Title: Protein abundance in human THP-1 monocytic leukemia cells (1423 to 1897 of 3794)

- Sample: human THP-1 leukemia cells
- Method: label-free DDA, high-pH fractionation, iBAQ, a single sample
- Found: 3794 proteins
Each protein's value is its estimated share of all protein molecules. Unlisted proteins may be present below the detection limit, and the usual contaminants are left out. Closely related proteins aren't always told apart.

RNA-binding protein FXR1 (FXR1): 45 ppm; mRNA turnover protein 4 homolog (MRTO4): 45 ppm; Phosphoacetylglucosamine mutase (PGM3): 45 ppm; Serum response factor (SRF): 45 ppm; E3 ubiquitin-protein ligase BRE1B (RNF40): 45 ppm; AP-3 complex subunit delta-1 (AP3D1): 44 ppm; Ragulator complex protein LAMTOR3 (LAMTOR3): 44 ppm; Serrate RNA effector molecule homolog (SRRT): 44 ppm; Thyroid hormone receptor-associated protein 3 (THRAP3): 44 ppm; Cyclin-dependent kinase 2 (CDK2): 44 ppm; Cytoplasmic dynein 1 heavy chain 1 (DYNC1H1): 44 ppm; Mitochondrial glutamate carrier 1 (SLC25A22): 44 ppm; Protein transport protein Sec24C (SEC24C): 44 ppm; Cullin-4A (CUL4A): 44 ppm; DNA-directed RNA polymerase I subunit RPA43 (POLR1F): 44 ppm; Thioredoxin reductase 2, mitochondrial (TXNRD2): 44 ppm; COMM domain-containing protein 6 (COMMD6): 44 ppm; Protein phosphatase 1B (PPM1B): 44 ppm; Mitochondrial inner membrane m-AAA protease component AFG3L2 (AFG3L2): 44 ppm; BRISC complex subunit Abraxas 2 (ABRAXAS2): 43 ppm; Myosin-10 (MYH10): 43 ppm; Tropomodulin-3 (TMOD3): 43 ppm; Protein unc-45 homolog A (UNC45A): 43 ppm; Probable ATP-dependent RNA helicase DDX27 (DDX27): 43 ppm.
Calcium-binding protein 39 (CAB39): 43 ppm; Armadillo repeat-containing protein 6 (ARMC6): 43 ppm; Phosphatidylinositol-3-phosphatase SAC1 (SACM1L): 43 ppm; Syntaxin-7 (STX7): 43 ppm; Ataxin-10 (ATXN10): 43 ppm; Mitochondrial-processing peptidase subunit alpha (PMPCA): 43 ppm; Programmed cell death protein 2 (PDCD2): 43 ppm; Targeting protein for Xklp2 (TPX2): 43 ppm; Erythroid transcription factor (GATA1): 43 ppm; FAST kinase domain-containing protein 4 (TBRG4): 43 ppm; tRNA-splicing endonuclease subunit Sen34 (TSEN34): 43 ppm; Ferritin light chain (FTL): 42 ppm; General transcription factor IIH subunit 3 (GTF2H3): 42 ppm; Small ribosomal subunit protein eS7 (RPS7): 42 ppm; Cysteine and glycine-rich protein 1 (CSRP1): 42 ppm; TBC1 domain family member 15 (TBC1D15): 42 ppm; Nuclear receptor-binding protein (NRBP1): 42 ppm; Probable cysteine--tRNA ligase, mitochondrial (CARS2): 42 ppm; Methylosome protein WDR77 (WDR77): 42 ppm; Rho guanine nucleotide exchange factor 2 (ARHGEF2): 42 ppm; Mapk-regulated corepressor-interacting protein 1 (MCRIP1): 42 ppm; 3-mercaptopyruvate sulfurtransferase (MPST): 42 ppm; NHL repeat-containing protein 2 (NHLRC2): 42 ppm; THO complex subunit 6 (THOC6): 42 ppm.
SWI/SNF-related matrix-associated actin-dependent regulator of chromatin subfamily A-like protein 1 (SMARCAL1): 42 ppm; Adenylate kinase isoenzyme 6 (AK6): 42 ppm; Nucleoporin NUP42 (NUP42): 42 ppm; NADPH:adrenodoxin oxidoreductase, mitochondrial (FDXR): 41 ppm; Aldehyde dehydrogenase X, mitochondrial (ALDH1B1): 41 ppm; Nuclear receptor coactivator 5 (NCOA5): 41 ppm; Large ribosomal subunit protein uL4m (MRPL4): 41 ppm; Proline-, glutamic acid- and leucine-rich protein 1 (PELP1): 41 ppm; Nuclear pore complex protein Nup155 (NUP155): 41 ppm; Protein strawberry notch homolog 1 (SBNO1): 41 ppm; PHD finger protein 6 (PHF6): 41 ppm; Protein HGH1 homolog (HGH1): 41 ppm; Radixin (RDX): 41 ppm; Transcription factor p65 (RELA): 41 ppm; Exosome complex exonuclease RRP44 (DIS3): 41 ppm; Structural maintenance of chromosomes protein 3 (SMC3): 41 ppm; Coatomer subunit gamma-2 (COPG2): 41 ppm; Insulin-like growth factor 2 mRNA-binding protein 2 (IGF2BP2): 41 ppm; Protein unc-13 homolog D (UNC13D): 41 ppm; Ubiquitin carboxyl-terminal hydrolase 15 (USP15): 41 ppm; Dual specificity protein phosphatase 12 (DUSP12): 40 ppm; 3-ketoacyl-CoA thiolase, mitochondrial (ACAA2): 40 ppm; Ribosyldihydronicotinamide dehydrogenase [quinone] (NQO2): 40 ppm; MICOS complex subunit MIC19 (CHCHD3): 40 ppm.
Negative elongation factor A (NELFA): 40 ppm; Multiple myeloma tumor-associated protein 2 (MMTAG2): 40 ppm; Cyclin-dependent kinase 4 (CDK4): 40 ppm; Ribonuclease P protein subunit p40 (RPP40): 40 ppm; TATA-binding protein-associated factor 2N (TAF15): 40 ppm; Translation initiation factor eIF2B subunit beta (EIF2B2): 40 ppm; Alpha-globin transcription factor CP2 (TFCP2): 40 ppm; Eukaryotic translation initiation factor 4 gamma 2 (EIF4G2): 40 ppm; Large ribosomal subunit protein mL50 (MRPL50): 40 ppm; Aspartate--tRNA ligase, mitochondrial (DARS2): 40 ppm; Splicing factor 45 (RBM17): 40 ppm; Glutamine synthetase (GLUL): 40 ppm; Interferon-induced, double-stranded RNA-activated protein kinase (EIF2AK2): 40 ppm; Transducin-like enhancer protein 4 (TLE4/TLE1): 40 ppm; Pyruvate dehydrogenase protein X component, mitochondrial (PDHX): 40 ppm; ADP-ribosylation factor 4 (ARF4): 39 ppm; Protein tyrosine phosphatase type IVA 2 (PTP4A2/PTP4A1): 39 ppm; Protein SON (SON): 39 ppm; Transportin-3 (TNPO3): 39 ppm; Golgi phosphoprotein 3 (GOLPH3): 39 ppm; Chromodomain-helicase-DNA-binding protein 4 (CHD4): 39 ppm; Guanine nucleotide-binding protein subunit beta-like protein 1 (GNB1L): 39 ppm; Protein PML (PML): 39 ppm; DNA repair protein RAD50 (RAD50): 39 ppm.
Integrator complex subunit 6 (INTS6): 39 ppm; Pseudouridylate synthase 7 homolog (PUS7): 39 ppm; Phosphoenolpyruvate carboxykinase [GTP], mitochondrial (PCK2): 39 ppm; Ribosome biogenesis protein BOP1 (BOP1): 39 ppm; Large ribosomal subunit protein mL44 (MRPL44): 39 ppm; Eukaryotic initiation factor 4A-II (EIF4A2): 39 ppm; Ubiquitin-like-conjugating enzyme ATG3 (ATG3): 39 ppm; U3 small nucleolar RNA-associated protein 14 homolog A (UTP14A): 39 ppm; Muscleblind-like protein 1 (MBNL1): 39 ppm; RNA-binding protein 7 (RBM7): 39 ppm; Target of EGR1 protein 1 (TOE1): 39 ppm; SWI/SNF-related matrix-associated actin-dependent regulator of chromatin subfamily D member 2 (SMARCD2): 39 ppm; Small ribosomal subunit protein uS17m (MRPS17): 38 ppm; Sorting nexin-5 (SNX5): 38 ppm; ATP-binding cassette sub-family D member 3 (ABCD3): 38 ppm; Sodium-coupled neutral amino acid transporter 7 (SLC38A7): 38 ppm; Methanethiol oxidase (SELENBP1): 38 ppm; Developmentally-regulated GTP-binding protein 2 (DRG2): 38 ppm; BLOC-1-related complex subunit 7 (BORCS7): 38 ppm; CAAX prenyl protease 1 homolog (ZMPSTE24): 38 ppm; Importin subunit alpha-7 (KPNA6/KPNA5): 38 ppm; Small ribosomal subunit protein uS9m (MRPS9): 38 ppm; BOS complex subunit NOMO2 (NOMO2/NOMO3/NOMO1): 38 ppm; Choline-phosphate cytidylyltransferase A (PCYT1A/PCYT1B): 38 ppm.
U3 small nucleolar RNA-associated protein 4 homolog (UTP4): 38 ppm; Chloride intracellular channel protein 4 (CLIC4): 38 ppm; Serine/threonine-protein phosphatase 2A 65 kDa regulatory subunit A beta isoform (PPP2R1B): 38 ppm; Phosducin-like protein 3 (PDCL3): 38 ppm; Neuroplastin (NPTN): 38 ppm; Pre-mRNA-splicing regulator WTAP (WTAP): 38 ppm; Chromosome-associated kinesin KIF4A (KIF4A): 38 ppm; GPI-anchor transamidase (PIGK): 38 ppm; Ras-related protein Rab-27A (RAB27A): 38 ppm; Spastin (SPAST): 37 ppm; Rho-related GTP-binding protein RhoH (RHOH): 37 ppm; Leucine-rich repeat and calponin homology domain-containing protein 4 (LRCH4): 37 ppm; Kelch-like ECH-associated protein 1 (KEAP1): 37 ppm; Leucine--tRNA ligase, mitochondrial (LARS2): 37 ppm; DNA-directed RNA polymerase II subunit RPB9 (POLR2I): 37 ppm; Methylcrotonoyl-CoA carboxylase beta chain, mitochondrial (MCCC2): 37 ppm; High affinity cationic amino acid transporter 1 (SLC7A1/SLC7A2): 37 ppm; NADH dehydrogenase [ubiquinone] 1 alpha subcomplex assembly factor 4 (NDUFAF4): 37 ppm; Ethylmalonyl-CoA decarboxylase (ECHDC1): 37 ppm; Cleavage and polyadenylation specificity factor subunit 1 (CPSF1): 37 ppm; E3 ubiquitin-protein ligase TRIM33 (TRIM33): 37 ppm; Peroxisomal ATPase PEX6 (PEX6): 37 ppm; Golgin subfamily A member 5 (GOLGA5): 37 ppm; E3 ubiquitin-protein ligase ZNF598 (ZNF598): 37 ppm.
Ribosomal RNA-processing protein 8 (RRP8): 36 ppm; Ribosomal protein S6 kinase alpha-1 (RPS6KA1): 36 ppm; STARD3 N-terminal-like protein (STARD3NL): 36 ppm; CUGBP Elav-like family member 1 (CELF1): 36 ppm; Protein argonaute-2 (AGO2): 36 ppm; Neutral amino acid transporter B(0) (SLC1A5): 36 ppm; Regulator of nonsense transcripts 3B (UPF3B): 36 ppm; Serine/threonine-protein phosphatase 4 regulatory subunit 2 (PPP4R2): 36 ppm; Deoxynucleotidyltransferase terminal-interacting protein 2 (DNTTIP2): 36 ppm; RNA-binding protein EWS (EWSR1): 36 ppm; BOS complex subunit NCLN (NCLN): 36 ppm; Double-stranded RNA-binding protein Staufen homolog 1 (STAU1): 36 ppm; Heterogeneous nuclear ribonucleoprotein L-like (HNRNPLL): 36 ppm; ATP-dependent RNA helicase DDX24 (DDX24): 36 ppm; Aurora kinase B (AURKB): 36 ppm; Ribosome maturation protein SBDS (SBDS): 36 ppm; Heterochromatin protein 1-binding protein 3 (HP1BP3): 35 ppm; Structural maintenance of chromosomes protein 4 (SMC4): 35 ppm; V-type proton ATPase subunit H (ATP6V1H): 35 ppm; 7SK snRNA methylphosphate capping enzyme (MEPCE): 35 ppm; Nucleolar complex protein 4 homolog (NOC4L): 35 ppm; Kinesin-like protein KIF22 (KIF22): 35 ppm; RRP12-like protein (RRP12): 35 ppm; Sororin (CDCA5): 35 ppm.
CCR4-NOT transcription complex subunit 9 (CNOT9): 35 ppm; Protein transport protein Sec31A (SEC31A): 35 ppm; Outer mitochondrial transmembrane helix translocase (ATAD1): 35 ppm; NudC domain-containing protein 3 (NUDCD3): 35 ppm; Serine hydroxymethyltransferase, cytosolic (SHMT1): 35 ppm; Band 4.1-like protein 2 (EPB41L2): 35 ppm; Midasin (MDN1): 35 ppm; NAD-dependent protein deacetylase sirtuin-2 (SIRT2): 35 ppm; Parafibromin (CDC73): 35 ppm; Methionine--tRNA ligase, mitochondrial (MARS2): 34 ppm; Lysocardiolipin acyltransferase 1 (LCLAT1): 34 ppm; Pre-mRNA-processing factor 40 homolog A (PRPF40A): 34 ppm; Kinesin-like protein KIF2A (KIF2A): 34 ppm; SWI/SNF complex subunit SMARCC2 (SMARCC2): 34 ppm; 2',5'-phosphodiesterase 12 (PDE12): 34 ppm; Peroxisomal membrane protein PMP34 (SLC25A17): 34 ppm; Nuclear pore complex protein Nup133 (NUP133): 34 ppm; Glutaredoxin-1 (GLRX): 34 ppm; Bifunctional arginine demethylase and lysyl-hydroxylase JMJD6 (JMJD6): 34 ppm; Zinc finger protein RFP (TRIM27): 34 ppm; Splicing regulatory glutamic acid and lysine rich protein 1 (SREK1): 34 ppm; 3-ketodihydrosphingosine reductase (KDSR): 34 ppm; Geranylgeranyl pyrophosphate synthase (GGPS1): 34 ppm; Aladin (AAAS): 34 ppm.
E3 ubiquitin-protein ligase E3D (UBE3D): 34 ppm; Biorientation of chromosomes in cell division protein 1-like 1 (BOD1L1): 34 ppm; Branched-chain alpha-ketoacid dehydrogenase kinase (BCKDK): 33 ppm; Luc7-like protein (LUC7L2): 33 ppm; Aldo-keto reductase family 1 member C2 (AKR1C2): 33 ppm; Proteasome assembly chaperone 1 (PSMG1): 33 ppm; Small nuclear ribonucleoprotein Sm D3 (SNRPD3): 33 ppm; Myc-associated zinc finger protein (MAZ): 33 ppm; NFU1 iron-sulfur cluster scaffold homolog, mitochondrial (NFU1): 33 ppm; Estradiol 17-beta-dehydrogenase 11 (HSD17B11): 33 ppm; S1 RNA-binding domain-containing protein 1 (SRBD1): 33 ppm; RNA-binding protein 25 (RBM25): 33 ppm; Probable ATP-dependent RNA helicase DDX49 (DDX49): 33 ppm; Set1/Ash2 histone methyltransferase complex subunit ASH2 (ASH2L): 33 ppm; Casein kinase I isoform alpha (CSNK1A1/CSNK1A1L): 33 ppm; Serine/threonine-protein phosphatase CPPED1 (CPPED1): 33 ppm; Translocation protein SEC63 homolog (SEC63): 33 ppm; Cysteine desulfurase (NFS1): 33 ppm; AT-rich interactive domain-containing protein 3B (ARID3B): 33 ppm; Arfaptin-2 (ARFIP2): 33 ppm; NudC domain-containing protein 1 (NUDCD1): 33 ppm; Plakophilin-3 (PKP3): 33 ppm; Golgi reassembly-stacking protein 2 (GORASP2): 33 ppm; Zinc finger CCHC domain-containing protein 3 (ZCCHC3): 33 ppm.
RNA-binding protein 42 (RBM42): 33 ppm; ER membrane protein complex subunit 1 (EMC1): 33 ppm; Lysine-specific histone demethylase 1A (KDM1A): 33 ppm; Calcineurin B homologous protein 3 (TESC): 32 ppm; Dual specificity protein kinase TTK (TTK): 32 ppm; Ubiquitin-associated protein 2 (UBAP2): 32 ppm; AH receptor-interacting protein (AIP): 32 ppm; Acylamino-acid-releasing enzyme (APEH): 32 ppm; E3 ubiquitin-protein ligase UBR4 (UBR4): 32 ppm; Protein ERGIC-53 (LMAN1): 32 ppm; Alpha-taxilin (TXLNA): 32 ppm; Aspartyl aminopeptidase (DNPEP): 32 ppm; Stromal membrane-associated protein 1 (SMAP1): 32 ppm; Dynactin subunit 1 (DCTN1): 32 ppm; Sorting nexin-1 (SNX1): 32 ppm; A-kinase anchor protein 17A (AKAP17A): 32 ppm; E3 ubiquitin-protein ligase UHRF1 (UHRF1): 32 ppm; Apoptotic chromatin condensation inducer in the nucleus (ACIN1): 32 ppm; ATP-dependent RNA helicase DHX30 (DHX30): 32 ppm; Small ribosomal subunit protein uS3m (MRPS24): 31 ppm; Carboxymethylenebutenolidase homolog (CMBL): 31 ppm; Nucleoporin NDC1 (NDC1): 31 ppm; Metaxin-2 (MTX2): 31 ppm; Zinc finger HIT domain-containing protein 2 (ZNHIT2): 31 ppm.
Echinoderm microtubule-associated protein-like 4 (EML4): 31 ppm; Alpha-ketoglutarate-dependent dioxygenase FTO (FTO): 31 ppm; Squalene synthase (FDFT1): 31 ppm; Protein transport protein Sec16A (SEC16A): 31 ppm; CCR4-NOT transcription complex subunit 1 (CNOT1): 31 ppm; WD repeat-containing protein 75 (WDR75): 31 ppm; Heterogeneous nuclear ribonucleoprotein H2 (HNRNPH2): 31 ppm; COP9 signalosome complex subunit 3 (COPS3): 31 ppm; Protein HIRA (HIRA): 31 ppm; 28S rRNA (cytosine(4447)-C(5))-methyltransferase (NOP2): 31 ppm; Cell division cycle and apoptosis regulator protein 1 (CCAR1): 31 ppm; Neurolysin, mitochondrial (NLN): 31 ppm; Coiled-coil domain-containing protein 6 (CCDC6): 31 ppm; tRNA (guanine(26)-N(2))-dimethyltransferase (TRMT1): 31 ppm; Solute carrier family 2, facilitated glucose transporter member 3 (SLC2A3/SLC2A14): 31 ppm; Probable U3 small nucleolar RNA-associated protein 11 (UTP11): 31 ppm; PCI domain-containing protein 2 (PCID2): 30 ppm; Tubulin gamma-1 chain (TUBG1/TUBG2): 30 ppm; Lysophospholipid acyltransferase 5 (LPCAT3): 30 ppm; Serine/threonine-protein phosphatase 4 regulatory subunit 3A (PPP4R3A): 30 ppm; Nucleoplasmin-3 (NPM3): 30 ppm; AT-rich interactive domain-containing protein 4B (ARID4B): 30 ppm; Ras-related protein Rab-21 (RAB21): 30 ppm; Transcription initiation factor TFIID subunit 6 (TAF6): 30 ppm.
Deoxycytidylate deaminase (DCTD): 30 ppm; Malonyl-CoA-acyl carrier protein transacylase, mitochondrial (MCAT): 30 ppm; Peroxisomal targeting signal 1 receptor (PEX5): 30 ppm; Ragulator complex protein LAMTOR2 (LAMTOR2): 30 ppm; Rhombotin-2 (LMO2): 30 ppm; Transducin-like enhancer protein 3 (TLE3): 30 ppm; 60S ribosome subunit biogenesis protein NIP7 homolog (NIP7): 30 ppm; FH1/FH2 domain-containing protein 1 (FHOD1): 30 ppm; Epidermal growth factor receptor substrate 15 (EPS15): 30 ppm; GPI ethanolamine phosphate transferase 2, catalytic subunit (PIGG): 30 ppm; Serine--tRNA ligase, mitochondrial (B4DXB9): 29 ppm; Helicase MOV-10 (MOV10): 29 ppm; Band 4.1-like protein 5 (EPB41L5): 29 ppm; 28S rRNA (cytosine-C(5))-methyltransferase (NSUN5): 29 ppm; Pre-mRNA-splicing factor ATP-dependent RNA helicase DHX16 (DHX16): 29 ppm; E3 ubiquitin-protein ligase HUWE1 (HUWE1): 29 ppm; Serine palmitoyltransferase 2 (SPTLC2): 29 ppm; Nucleolar and spindle-associated protein 1 (NUSAP1): 29 ppm; COMM domain-containing protein 9 (COMMD9): 29 ppm; DnaJ homolog subfamily C member 17 (DNAJC17): 29 ppm; Zinc finger protein 24 (ZNF24): 29 ppm; 10 kDa heat shock protein, mitochondrial (HSPE1-MOB4): 29 ppm; Histone-lysine N-methyltransferase EZH2 (EZH2): 29 ppm; WD repeat-containing protein 89 (WDR89): 29 ppm.
ATP-dependent DNA helicase Q1 (RECQL): 29 ppm; BAG family molecular chaperone regulator 1 (BAG1): 29 ppm; Heat shock-related 70 kDa protein 2 (HSPA2): 29 ppm; Ribosomal RNA processing protein 1 homolog A (RRP1): 29 ppm; Protein jagunal homolog 1 (JAGN1): 29 ppm; Syntaxin-binding protein 2 (STXBP2): 29 ppm; Poly(A) polymerase alpha (PAPOLA): 29 ppm; SUMO-activating enzyme subunit 1 (SAE1): 29 ppm; Aldehyde dehydrogenase family 16 member A1 (ALDH16A1): 29 ppm; NFATC2-interacting protein (NFATC2IP): 29 ppm; Oxygen-dependent coproporphyrinogen-III oxidase, mitochondrial (CPOX): 29 ppm; Guanine nucleotide-binding protein-like 1 (GNL1): 29 ppm; Serine/threonine-protein phosphatase 2A 56 kDa regulatory subunit delta isoform (PPP2R5D): 29 ppm; Constitutive coactivator of PPAR-gamma-like protein 1 (FAM120A): 29 ppm; Exocyst complex component 5 (EXOC5): 29 ppm; Chronophin (PDXP): 28 ppm; Lysine-specific demethylase 2A (KDM2A): 28 ppm; Cyclin-A2 (CCNA2): 28 ppm; DNA polymerase delta subunit 3 (POLD3): 28 ppm; Ferroptosis suppressor protein 1 (AIFM2): 28 ppm; 5'-AMP-activated protein kinase subunit gamma-1 (PRKAG1): 28 ppm; Glutamyl-tRNA(Gln) amidotransferase subunit A, mitochondrial (QRSL1): 28 ppm; CMP-N-acetylneuraminate-beta-galactosamide-alpha-2,3-sialyltransferase 4 (ST3GAL4): 28 ppm; WD repeat-containing protein 70 (WDR70): 28 ppm.
CDKN2A-interacting protein (CDKN2AIP): 28 ppm; HBS1-like protein (HBS1L): 28 ppm; Cation-independent mannose-6-phosphate receptor (IGF2R): 28 ppm; Condensin complex subunit 2 (NCAPH): 28 ppm; Nuclear mitotic apparatus protein 1 (NUMA1): 28 ppm; Malonate--CoA ligase ACSF3, mitochondrial (ACSF3): 28 ppm; Alpha-1,3-mannosyl-glycoprotein 2-beta-N-acetylglucosaminyltransferase (MGAT1): 28 ppm; Elongator complex protein 1 (ELP1): 28 ppm; Cyclin-dependent kinase 5 (CDK5): 28 ppm; AT-rich interactive domain-containing protein 1A (ARID1A): 28 ppm; Large proline-rich protein BAG6 (BAG6): 28 ppm; Bifunctional 3'-phosphoadenosine 5'-phosphosulfate synthase 1 (PAPSS1): 28 ppm; Tropomyosin alpha-4 chain (TPM4/TPM2): 28 ppm; Spermatid perinuclear RNA-binding protein (STRBP): 28 ppm; Zinc finger protein ubi-d4 (DPF2): 28 ppm; Exocyst complex component 8 (EXOC8): 28 ppm; Cyclin-dependent kinase 2-interacting protein (CINP): 27 ppm; Sarcoplasmic/endoplasmic reticulum calcium ATPase 3 (ATP2A3): 27 ppm; Transcriptional regulator QRICH1 (QRICH1): 27 ppm; Paladin (PALD1): 27 ppm; Dynactin subunit 4 (DCTN4): 27 ppm; Glutaminyl-peptide cyclotransferase-like protein (QPCTL): 27 ppm; ATP-dependent RNA helicase SUPV3L1, mitochondrial (SUPV3L1): 27 ppm; Large ribosomal subunit protein mL37 (MRPL37): 27 ppm.
RNA exonuclease 4 (REXO4): 27 ppm; HEAT repeat-containing protein 1 (HEATR1): 27 ppm; Regulator of MON1-CCZ1 complex (RMC1): 27 ppm; Kinesin-1 heavy chain (KIF5B): 27 ppm; Nuclear pore complex protein Nup98-Nup96 (NUP98): 27 ppm; sn-1-specific diacylglycerol lipase ABHD11 (ABHD11): 27 ppm; Protein farnesyltransferase/geranylgeranyltransferase type-1 subunit alpha (FNTA): 27 ppm; Torsin-1B (TOR1B): 27 ppm; Apoptosis-associated speck-like protein containing a CARD (PYCARD): 27 ppm; SUN domain-containing protein 2 (SUN2): 27 ppm; NAD-dependent malic enzyme, mitochondrial (ME2): 27 ppm; Protein FAM136A (FAM136A): 27 ppm; Isoleucine--tRNA ligase, mitochondrial (IARS2): 26 ppm; Protein KTI12 homolog (KTI12): 26 ppm; TNFAIP3-interacting protein 1 (TNIP1): 26 ppm; WD repeat-containing protein 82 (WDR82): 26 ppm; Extended synaptotagmin-2 (ESYT2): 26 ppm; Mitochondrial adenyl nucleotide antiporter SLC25A24 (SLC25A24): 26 ppm; CWF19-like protein 1 (CWF19L1): 26 ppm; Aurora kinase A (AURKA): 26 ppm; Ribosomal oxygenase 2 (RIOX2): 26 ppm; Growth factor receptor-bound protein 10 (GRB10): 26 ppm; Ubiquitin-associated domain-containing protein 2 (UBAC2): 26 ppm; DNA-binding protein REPIN1 (REPIN1): 26 ppm.
Exosome complex component 10 (EXOSC10): 26 ppm; RNA-binding protein 6 (RBM6): 26 ppm; Cytoplasmic tRNA 2-thiolation protein 2 (CTU2): 26 ppm; Methylcrotonoyl-CoA carboxylase subunit alpha, mitochondrial (MCCC1): 26 ppm; E3 ubiquitin-protein ligase RAD18 (RAD18): 26 ppm; GMP reductase 1 (GMPR): 26 ppm; NF-kappa-B essential modulator (IKBKG): 26 ppm; Cdc42 effector protein 4 (CDC42EP4): 26 ppm; Hydroxyacyl-coenzyme A dehydrogenase, mitochondrial (HADH): 26 ppm; Prosaposin (PSAP): 26 ppm; Vacuolar protein sorting-associated protein 33B (VPS33B): 26 ppm; F-box-like/WD repeat-containing protein TBL1XR1 (TBL1XR1): 26 ppm; Large ribosomal subunit protein uL3m (MRPL3): 26 ppm; NEDD8 ultimate buster 1 (NUB1): 26 ppm; Inorganic pyrophosphatase 2, mitochondrial (PPA2): 26 ppm; TNF receptor-associated factor 2 (TRAF2): 26 ppm; Protein PRRC2C (PRRC2C): 25 ppm; Septin-9 (SEPTIN9): 25 ppm; Ribonuclease H2 subunit B (RNASEH2B): 25 ppm; Nucleolar protein 6 (NOL6): 25 ppm; Small ribosomal subunit protein mS35 (MRPS35): 25 ppm; CUGBP Elav-like family member 2 (CELF2): 25 ppm; Transmembrane protein 126A (TMEM126A): 25 ppm; Secretory carrier-associated membrane protein 1 (SCAMP1): 25 ppm.
E3 ubiquitin-protein ligase RNF34 (RNF34): 25 ppm; Cullin-2 (CUL2): 25 ppm; POU domain, class 2, transcription factor 3 (POU2F3/POU2F1): 25 ppm; Protein SDA1 homolog (SDAD1): 25 ppm; Regulatory-associated protein of mTOR (RPTOR): 25 ppm; 2-oxoglutarate dehydrogenase complex component E1 (OGDH): 25 ppm; AP-2 complex subunit mu (AP2M1): 25 ppm; Plectin (PLEC): 25 ppm; Nucleolar pre-ribosomal-associated protein 1 (URB1): 25 ppm; DNA-directed RNA polymerase III subunit RPC4 (POLR3D): 25 ppm; Forkhead box protein L2 (FOXL2/FOXF1/FOXF2): 25 ppm; Small ribosomal subunit protein eS21 (RPS21): 24 ppm; Translation initiation factor eIF2B subunit gamma (EIF2B3): 24 ppm; Mitotic spindle assembly checkpoint protein MAD1 (MAD1L1): 24 ppm; DNA polymerase delta catalytic subunit (POLD1): 24 ppm; DNA primase large subunit (PRIM2): 24 ppm; Early endosome antigen 1 (EEA1): 24 ppm; Pumilio homolog 1 (PUM1): 24 ppm; Pyridoxal-dependent decarboxylase domain-containing protein 1 (PDXDC1): 24 ppm; Transmembrane protein 106B (TMEM106B): 24 ppm; Poly(A) RNA polymerase, mitochondrial (MTPAP): 24 ppm; Mini-chromosome maintenance complex-binding protein (MCMBP): 24 ppm; Nucleophosmin (NPM1): 24 ppm; Short-chain dehydrogenase/reductase 3 (DHRS3): 24 ppm.
Mitochondrial ribosome-associated GTPase 1 (MTG1): 24 ppm; ATP synthase subunit s, mitochondrial (DMAC2L): 24 ppm; Beta-2-microglobulin (B2M): 24 ppm; Adaptin ear-binding coat-associated protein 2 (NECAP2): 24 ppm; Clathrin interactor 1 (CLINT1): 24 ppm; Sorting nexin-15 (SNX15): 24 ppm; Spectrin beta chain, non-erythrocytic 1 (SPTBN1): 24 ppm; Membrane-associated tyrosine- and threonine-specific cdc2-inhibitory kinase (PKMYT1): 24 ppm; La-related protein 4B (LARP4B): 24 ppm; Cell division cycle-associated protein 3 (CDCA3): 24 ppm; Succinyl-CoA:3-ketoacid coenzyme A transferase 1, mitochondrial (OXCT1): 23 ppm; Protein NCBP2AS2 (NCBP2AS2): 23 ppm; Pseudouridylate synthase PUS7L (PUS7L): 23 ppm; Proliferation marker protein Ki-67 (MKI67): 23 ppm; Myeloid-associated differentiation marker (MYADM): 23 ppm; Phosphoribosyl pyrophosphate synthase-associated protein 2 (PRPSAP2): 23 ppm; Breast cancer metastasis-suppressor 1 (BRMS1): 23 ppm; THO complex subunit 2 (THOC2): 23 ppm; Enhancer of mRNA-decapping protein 3 (EDC3): 23 ppm; Large ribosomal subunit protein bL9m (MRPL9): 23 ppm; Selenocysteine-specific elongation factor (EEFSEC): 23 ppm; Mothers against decapentaplegic homolog 3 (SMAD3/SMAD2): 23 ppm; Protoporphyrinogen oxidase (PPOX): 23 ppm; Vacuolar protein sorting-associated protein 51 homolog (VPS51): 23 ppm.
Wilms tumor protein (WT1): 23 ppm; RING finger protein 214 (RNF214): 23 ppm; Vacuolar protein sorting-associated protein 45 (VPS45): 23 ppm; Protein 4.1 (EPB41): 23 ppm; Mitochondrial 2-oxoglutarate/malate carrier protein (SLC25A11): 23 ppm; Zinc finger CCCH domain-containing protein 4 (ZC3H4): 23 ppm; SWI/SNF-related matrix-associated actin-dependent regulator of chromatin subfamily E member 1 (SMARCE1): 23 ppm; NIF3-like protein 1 (NIF3L1): 23 ppm; WD repeat-containing protein 26 (WDR26): 23 ppm; Calponin-2 (CNN2): 23 ppm; S-phase kinase-associated protein 2 (SKP2): 23 ppm; Small ribosomal subunit protein mS31 (MRPS31): 23 ppm; Serine/threonine-protein kinase VRK1 (VRK1): 23 ppm; PPP1R14B: 23 ppm; UPF0598 protein C8orf82 (C8orf82): 23 ppm; Rap1 GTPase-GDP dissociation stimulator 1 (RAP1GDS1): 22 ppm; Centrosomal protein of 85 kDa (CEP85): 22 ppm; Kelch domain-containing protein 4 (KLHDC4): 22 ppm; Testis-expressed protein 10 (TEX10): 22 ppm; RNA helicase aquarius (AQR): 22 ppm; Dynamin-like GTPase OPA1, mitochondrial (OPA1): 22 ppm; Large ribosomal subunit protein uL1m (MRPL1): 22 ppm; Importin-8 (IPO8): 22 ppm; UDP-N-acetylhexosamine pyrophosphorylase (UAP1): 22 ppm.
Sodium-coupled neutral amino acid transporter 5 (SLC38A5): 22 ppm; STAM-binding protein (STAMBP): 22 ppm; Probable ATP-dependent RNA helicase DDX41 (DDX41): 22 ppm; Leukosialin (SPN): 22 ppm; WD repeat-containing protein 43 (WDR43): 22 ppm; Endoplasmic reticulum transmembrane helix translocase (ATP13A1): 22 ppm; Poly(A)-specific ribonuclease PARN (PARN): 22 ppm; Serine/threonine-protein phosphatase 1 regulatory subunit 10 (PPP1R10): 22 ppm; Immunity-related GTPase family Q protein (IRGQ): 22 ppm; Transcription factor A, mitochondrial (TFAM): 22 ppm; pre-mRNA 3' end processing protein WDR33 (WDR33): 22 ppm; Protein Niban 2 (NIBAN2): 22 ppm; Hsp70-binding protein 1 (HSPBP1): 22 ppm; WD repeat-containing protein 18 (WDR18): 22 ppm; Tripeptidyl-peptidase 1 (TPP1): 22 ppm; Guanine nucleotide-binding protein G(q) subunit alpha (GNAQ): 22 ppm; Ras-related protein Rab-22A (RAB22A): 22 ppm; DNA polymerase alpha subunit B (POLA2): 22 ppm; Ubiquitin-conjugating enzyme E2 Z (UBE2Z): 22 ppm.